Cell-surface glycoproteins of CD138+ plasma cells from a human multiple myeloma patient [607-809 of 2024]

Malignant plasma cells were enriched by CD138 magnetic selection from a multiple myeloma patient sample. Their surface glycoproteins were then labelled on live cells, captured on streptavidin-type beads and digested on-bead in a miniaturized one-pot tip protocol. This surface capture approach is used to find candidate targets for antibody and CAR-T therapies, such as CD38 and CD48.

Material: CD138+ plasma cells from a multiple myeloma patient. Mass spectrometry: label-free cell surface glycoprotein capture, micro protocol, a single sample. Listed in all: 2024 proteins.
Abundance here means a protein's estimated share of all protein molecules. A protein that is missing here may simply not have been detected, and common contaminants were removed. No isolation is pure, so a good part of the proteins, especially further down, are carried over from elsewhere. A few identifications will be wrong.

ER membrane protein complex subunit 5 (MMGT1) [Q8N4V1]: 0.014%; NADH dehydrogenase [ubiquinone] 1 alpha subcomplex subunit 7 (NDUFA7) [O95182]: 0.014%; Neogenin (NEO1) [Q92859]: 0.014%; U2 small nuclear ribonucleoprotein A' (SNRPA1) [P09661]: 0.014%; Erlin-2 (ERLIN2) [O94905]: 0.014%; Peroxiredoxin-1 (PRDX1) [Q06830]: 0.014%; Glutaminase kidney isoform, mitochondrial (GLS) [O94925]: 0.014%; Peroxisomal multifunctional enzyme type 2 (HSD17B4) [P51659]: 0.014%; Protein disulfide isomerase CRELD2 (CRELD2) [Q6UXH1]: 0.014%; Transmembrane protein 126A (TMEM126A) [Q9H061]: 0.014%; RNA-binding protein 14 (RBM14) [Q96PK6]: 0.014%; Rho guanine nucleotide exchange factor 2 (ARHGEF2) [Q92974]: 0.014%; Lactadherin (MFGE8) [Q08431]: 0.014%; Heterogeneous nuclear ribonucleoprotein A3 (HNRNPA3) [P51991]: 0.014%; Serum paraoxonase/arylesterase 2 (PON2) [Q15165]: 0.014%; Splicing factor 3B subunit 3 (SF3B3) [Q15393]: 0.014%; 14-3-3 protein gamma (YWHAG) [P61981]: 0.014%; Serine/threonine-protein phosphatase PGAM5, mitochondrial (PGAM5) [Q96HS1]: 0.014%; Sideroflexin-2 (SFXN2) [Q96NB2]: 0.014%; Reticulocalbin-2 (RCN2) [Q14257]: 0.014%; Succinate--CoA ligase [GDP-forming] subunit beta, mitochondrial (SUCLG2) [Q96I99]: 0.014%; ER degradation-enhancing alpha-mannosidase-like protein 2 (EDEM2) [Q9BV94]: 0.014%.
Glycoprotein endo-alpha-1,2-mannosidase (MANEA) [Q5SRI9]: 0.014%; Sorting and assembly machinery component 50 homolog (SAMM50) [Q9Y512]: 0.013%; Lamin-B1 (LMNB1) [P20700]: 0.013%; Splicing factor 3B subunit 6 (SF3B6) [Q9Y3B4]: 0.013%; CDK5 regulatory subunit-associated protein 3 (CDK5RAP3) [Q96JB5]: 0.013%; Cytochrome c oxidase subunit 5B, mitochondrial (COX5B) [P10606]: 0.013%; CDP-diacylglycerol--inositol 3-phosphatidyltransferase (CDIPT) [O14735]: 0.013%; Delta-1-pyrroline-5-carboxylate synthase (ALDH18A1) [P54886]: 0.013%; NADH dehydrogenase [ubiquinone] 1 beta subcomplex subunit 3 (NDUFB3) [O43676]: 0.013%; Complex I assembly factor ACAD9, mitochondrial (ACAD9) [Q9H845]: 0.013%; Protein transport protein Sec23B (SEC23B) [Q15437]: 0.013%; Chromatin target of PRMT1 protein (CHTOP) [Q9Y3Y2]: 0.013%; Lymphocyte transmembrane adapter 1 (LAX1) [Q8IWV1]: 0.013%; T-complex protein 1 subunit eta (CCT7) [Q99832]: 0.013%; NADH dehydrogenase [ubiquinone] 1 beta subcomplex subunit 4 (NDUFB4) [O95168]: 0.013%; Casein kinase II subunit beta (CSNK2B) [P67870]: 0.013%; Integrin alpha-6 (ITGA6) [P23229]: 0.013%; Carnitine O-palmitoyltransferase 1, liver isoform (CPT1A) [P50416]: 0.013%; Semaphorin-4A (SEMA4A) [Q9H3S1]: 0.013%; TBC1 domain family member 15 (TBC1D15) [Q8TC07]: 0.013%; RuvB-like 1 (RUVBL1) [Q9Y265]: 0.013%; Mitochondrial inner membrane m-AAA protease component AFG3L2 (AFG3L2) [Q9Y4W6]: 0.013%.
Cell division control protein 42 homolog (CDC42) [P60953]: 0.013%; Lymphocyte function-associated antigen 3 (CD58) [P19256]: 0.013%; Ribonuclease inhibitor (RNH1) [P13489]: 0.013%; Dynamin-like GTPase OPA1, mitochondrial (OPA1) [O60313]: 0.013%; HLA class I histocompatibility antigen, alpha chain E (HLA-E) [P13747]: 0.013%; Thyroid hormone receptor-associated protein 3 (THRAP3) [Q9Y2W1]: 0.013%; Ras-related protein Rab-21 (RAB21) [Q9UL25]: 0.012%; Mitochondrial adenyl nucleotide antiporter SLC25A24 (SLC25A24) [Q6NUK1]: 0.012%; Programmed cell death protein 6 (PDCD6) [O75340]: 0.012%; Large ribosomal subunit protein eL6 (RPL6) [Q02878]: 0.012%; Leucyl-cystinyl aminopeptidase (LNPEP) [Q9UIQ6]: 0.012%; Integrin beta-7 (ITGB7) [P26010]: 0.012%; Phosphatidylinositol-3-phosphatase SAC1 (SACM1L) [Q9NTJ5]: 0.012%; Extended synaptotagmin-1 (ESYT1) [Q9BSJ8]: 0.012%; Golgi-resident adenosine 3',5'-bisphosphate 3'-phosphatase (BPNT2) [Q9NX62]: 0.012%; T-complex protein 1 subunit alpha (TCP1) [P17987]: 0.012%; Sideroflexin-4 (SFXN4) [Q6P4A7]: 0.012%; Transmembrane emp24 domain-containing protein 5 (TMED5) [Q9Y3A6]: 0.012%; Malectin (MLEC) [Q14165]: 0.012%; Sodium-coupled neutral amino acid symporter 2 (SLC38A2) [Q96QD8]: 0.012%; Atlastin-3 (ATL3) [Q6DD88]: 0.012%; Adenosine 5'-monophosphoramidase HINT2 (HINT2) [Q9BX68]: 0.012%.
CDGSH iron-sulfur domain-containing protein 2 (CISD2) [Q8N5K1]: 0.012%; Peroxiredoxin-6 (PRDX6) [P30041]: 0.012%; ADP-ribosylation factor 4 (ARF4) [P18085]: 0.012%; Aminoacyl tRNA synthase complex-interacting multifunctional protein 2 (AIMP2) [Q13155]: 0.012%; ER membrane protein complex subunit 6 (EMC6) [Q9BV81]: 0.012%; Membrane protein FAM174A (FAM174A) [Q8TBP5]: 0.012%; ATP-dependent RNA helicase A (DHX9) [Q08211]: 0.012%; ER membrane protein complex subunit 2 (EMC2) [Q15006]: 0.012%; 116 kDa U5 small nuclear ribonucleoprotein component (EFTUD2) [Q15029]: 0.012%; Casein kinase II subunit alpha (CSNK2A1/CSNK2A3) [P68400]: 0.012%; Wolframin (WFS1) [O76024]: 0.012%; Ubiquitin carboxyl-terminal hydrolase isozyme L1 (UCHL1) [P09936]: 0.012%; Succinate--CoA ligase [ADP/GDP-forming] subunit alpha, mitochondrial (SUCLG1) [P53597]: 0.012%; Solute carrier family 12 member 6 (SLC12A6) [Q9UHW9]: 0.012%; Dihydrolipoyllysine-residue succinyltransferase component of 2-oxoglutarate dehydrogenase complex, mitochondrial (DLST) [P36957]: 0.012%; Poliovirus receptor (PVR) [P15151]: 0.012%; Succinate dehydrogenase [ubiquinone] cytochrome b small subunit, mitochondrial (SDHD) [O14521]: 0.012%; FAS-associated factor 2 (FAF2) [Q96CS3]: 0.012%; Beta-1,4-galactosyltransferase 3 (B4GALT3) [O60512]: 0.011%; Calpain-2 catalytic subunit (CAPN2) [P17655]: 0.011%; Polypyrimidine tract-binding protein 1 (PTBP1) [P26599]: 0.011%; GPI-anchor transamidase (PIGK) [Q92643]: 0.011%.
Signal recognition particle subunit SRP68 (SRP68) [Q9UHB9]: 0.011%; Nuclear pore membrane glycoprotein 210 (NUP210) [Q8TEM1]: 0.011%; Neutral cholesterol ester hydrolase 1 (NCEH1) [Q6PIU2]: 0.011%; Thiosulfate sulfurtransferase (TST) [Q16762]: 0.011%; Inosine-5'-monophosphate dehydrogenase 2 (IMPDH2) [P12268]: 0.011%; Selenoprotein F (SELENOF) [O60613]: 0.011%; ATP-binding cassette sub-family B member 6 (ABCB6) [Q9NP58]: 0.011%; Glycine--tRNA ligase (GARS1) [P41250]: 0.011%; X-ray repair cross-complementing protein 5 (XRCC5) [P13010]: 0.011%; Splicing factor 3B subunit 1 (SF3B1) [O75533]: 0.011%; T-complex protein 1 subunit delta (CCT4) [P50991]: 0.011%; ATP-binding cassette sub-family E member 1 (ABCE1) [P61221]: 0.011%; Integrin alpha-8 (ITGA8) [P53708]: 0.011%; Equilibrative nucleoside transporter 1 (SLC29A1) [Q99808]: 0.011%; Ubiquitin-like modifier-activating enzyme 1 (UBA1) [P22314]: 0.011%; Transcription intermediary factor 1-beta (TRIM28) [Q13263]: 0.011%; Sterol carrier protein 2 (SCP2) [P22307]: 0.011%; Lymphocyte antigen 75 (LY75) [O60449]: 0.011%; Small ribosomal subunit protein bS16m (MRPS16) [Q9Y3D3]: 0.01%; Vitronectin (VTN) [P04004]: 0.01%; Asparagine--tRNA ligase, cytoplasmic (NARS1) [O43776]: 0.01%; Serine/threonine-protein kinase D2 (PRKD2) [Q9BZL6]: 0.01%.
Mitochondrial proton/calcium exchanger protein (LETM1) [O95202]: 0.01%; Transmembrane protein 154 (TMEM154) [Q6P9G4]: 0.01%; Golgi integral membrane protein 4 (GOLIM4) [O00461]: 0.01%; Cysteine and glycine-rich protein 1 (CSRP1) [P21291]: 0.01%; Glycosaminoglycan xylosylkinase (FAM20B) [O75063]: 0.01%; Butyrophilin subfamily 2 member A1 (BTN2A1) [Q7KYR7]: 0.01%; Vesicle-trafficking protein SEC22b (SEC22B) [O75396]: 0.01%; Polyadenylate-binding protein 1 (PABPC1) [P11940]: 0.01%; Acyl-coenzyme A diphosphatase FITM2 (FITM2) [Q8N6M3]: 0.01%; Dihydrolipoyl dehydrogenase, mitochondrial (DLD) [P09622]: 0.01%; Spermidine synthase (SRM) [P19623]: 0.01%; Annexin A2 (ANXA2/ANXA2P2) [P07355]: 0.01%; Heterogeneous nuclear ribonucleoprotein R (HNRNPR) [O43390]: 0.0099%; Actin-related protein 2/3 complex subunit 4 (ARPC4) [P59998]: 0.0099%; Large ribosomal subunit protein mL48 (MRPL48) [Q96GC5]: 0.0099%; Alpha-enolase (ENO1) [P06733]: 0.0099%; Ornithine aminotransferase, mitochondrial (OAT) [P04181]: 0.0099%; Vesicle transport protein GOT1B (GOLT1B) [Q9Y3E0]: 0.0098%; Stromal interaction molecule 1 (STIM1) [Q13586]: 0.0098%; Transmembrane protein 11, mitochondrial (TMEM11) [P17152]: 0.0098%; 2'-5'-oligoadenylate synthase 2 (OAS2) [P29728]: 0.0097%; Aminoacyl tRNA synthase complex-interacting multifunctional protein 1 (AIMP1) [Q12904]: 0.0097%.
Far upstream element-binding protein 2 (KHSRP) [Q92945]: 0.0096%; Metaxin-2 (MTX2) [O75431]: 0.0096%; Cytochrome b-245 light chain (CYBA) [P13498]: 0.0095%; Heat shock protein HSP 90-alpha (HSP90AA1) [P07900]: 0.0094%; Interleukin enhancer-binding factor 3 (ILF3) [Q12906]: 0.0094%; Disintegrin and metalloproteinase domain-containing protein 10 (ADAM10) [O14672]: 0.0094%; Protein SCO1 homolog, mitochondrial (SCO1) [O75880]: 0.0094%; Interleukin enhancer-binding factor 2 (ILF2) [Q12905]: 0.0094%; N-acetylglucosamine-1-phosphotransferase subunit gamma (GNPTG) [Q9UJJ9]: 0.0093%; Fc receptor-like A (FCRLA) [Q7L513]: 0.0093%; Activin receptor type-1 (ACVR1) [Q04771]: 0.0092%; HCLS1-associated protein X-1 (HAX1) [O00165]: 0.0092%; Cyclin-dependent kinase 5 (CDK5) [Q00535]: 0.0092%; Plexin-B2 (PLXNB2) [O15031]: 0.0092%; RNA-splicing ligase RtcB homolog (RTCB) [Q9Y3I0]: 0.0091%; Heterogeneous nuclear ribonucleoprotein F (HNRNPF) [P52597]: 0.009%; 2-oxoglutarate dehydrogenase complex component E1 (OGDH) [Q02218]: 0.009%; Membrane-associated progesterone receptor component 1 (PGRMC1) [O00264]: 0.009%; Splicing factor U2AF 65 kDa subunit (U2AF2) [P26368]: 0.009%; Protein SEC13 homolog (SEC13) [P55735]: 0.009%; Lysosomal acid glucosylceramidase (GBA1) [P04062]: 0.009%; Interferon regulatory factor 4 (IRF4) [Q15306]: 0.0089%.
Large ribosomal subunit protein uL16m (MRPL16) [Q9NX20]: 0.0089%; Mitochondrial potassium channel (CCDC51) [Q96ER9]: 0.0089%; ATP synthase F(1) complex subunit delta, mitochondrial (ATP5F1D) [P30049]: 0.0089%; Thioredoxin-related transmembrane protein 2 (TMX2) [Q9Y320]: 0.0089%; Choline/ethanolamine transporter FLVCR1 (FLVCR1) [Q9Y5Y0]: 0.0088%; DnaJ homolog subfamily C member 3 (DNAJC3) [Q13217]: 0.0088%; Sodium-coupled neutral amino acid symporter 1 (SLC38A1) [Q9H2H9]: 0.0088%; (3R)-3-hydroxyacyl-CoA dehydrogenase (HSD17B8) [Q92506]: 0.0088%; Protein YIPF3 (YIPF3) [Q9GZM5]: 0.0088%; Acyl carrier protein, mitochondrial (NDUFAB1) [O14561]: 0.0088%; GPI-anchor transamidase component GPAA1 (GPAA1) [O43292]: 0.0087%; Guanine nucleotide-binding protein G(i) subunit alpha-3 (GNAI3) [P08754]: 0.0087%; Phenylalanine--tRNA ligase alpha subunit (FARSA) [Q9Y285]: 0.0087%; Inactive hydroxysteroid dehydrogenase-like protein 1 (HSDL1) [Q3SXM5]: 0.0087%; Major prion protein (PRNP) [P04156]: 0.0087%; Histone-binding protein RBBP4 (RBBP4/RBBP7) [Q09028]: 0.0087%; Cytochrome b-c1 complex subunit Rieske, mitochondrial (UQCRFS1/UQCRFS1P1) [P47985]: 0.0087%; Glutathione peroxidase 7 (GPX7) [Q96SL4]: 0.0087%; Matrin-3 (MATR3) [P43243]: 0.0087%; Arylsulfatase A (ARSA) [P15289]: 0.0086%; GRB10-interacting GYF protein 2 (GIGYF2) [Q6Y7W6]: 0.0086%; Lamina-associated polypeptide 2, isoforms beta/gamma (TMPO) [P42167]: 0.0085%.
Transmembrane 9 superfamily member 2 (TM9SF2) [Q99805]: 0.0085%; Pre-mRNA-processing-splicing factor 8 (PRPF8) [Q6P2Q9]: 0.0085%; GPI-anchor transamidase component PIGT (PIGT) [Q969N2]: 0.0085%; Double-stranded RNA-specific adenosine deaminase (ADAR) [P55265]: 0.0085%; Tetraspanin-3 (TSPAN3) [O60637]: 0.0085%; Arginine--tRNA ligase, cytoplasmic (RARS1) [P54136]: 0.0084%; Tropomyosin alpha-4 chain (TPM4) [P67936]: 0.0084%; Mitochondrial import inner membrane translocase subunit Tim29 (TIMM29) [Q9BSF4]: 0.0084%; ER membrane protein complex subunit 3 (EMC3) [Q9P0I2]: 0.0083%; Carnitine O-palmitoyltransferase 2, mitochondrial (CPT2) [P23786]: 0.0083%; Pannexin-1 (PANX1) [Q96RD7]: 0.0083%; Phospholipid hydroperoxide glutathione peroxidase GPX4 (GPX4) [P36969]: 0.0083%; 2-oxoisovalerate dehydrogenase subunit beta, mitochondrial (BCKDHB) [P21953]: 0.0083%; Methylmalonyl-CoA epimerase, mitochondrial (MCEE) [Q96PE7]: 0.0083%; Guanine nucleotide-exchange factor SEC12 (PREB) [Q9HCU5]: 0.0083%; T-complex protein 1 subunit zeta (CCT6A) [P40227]: 0.0083%; Metalloproteinase inhibitor 1 (TIMP1) [P01033]: 0.0082%; Y+L amino acid transporter 2 (SLC7A6) [Q92536]: 0.0082%; Mitochondrial pyruvate carrier 2 (MPC2) [O95563]: 0.0082%; Mechanosensitive cation channel TMEM63A (TMEM63A) [O94886]: 0.0082%; Guanine nucleotide-binding protein subunit alpha-13 (GNA13) [Q14344]: 0.0082%; Endoplasmic reticulum mannosyl-oligosaccharide 1,2-alpha-mannosidase (MAN1B1) [Q9UKM7]: 0.0082%.
Volume-regulated anion channel subunit LRRC8D (LRRC8D) [Q7L1W4]: 0.0082%; Guanine nucleotide-binding protein G(s) subunit alpha isoforms short (GNAS) [P63092]: 0.0082%; Protein-tyrosine sulfotransferase 2 (TPST2) [O60704]: 0.0082%; Signal recognition particle 19 kDa protein (SRP19) [P09132]: 0.0081%; Sodium/myo-inositol cotransporter (SLC5A3) [P53794]: 0.0081%.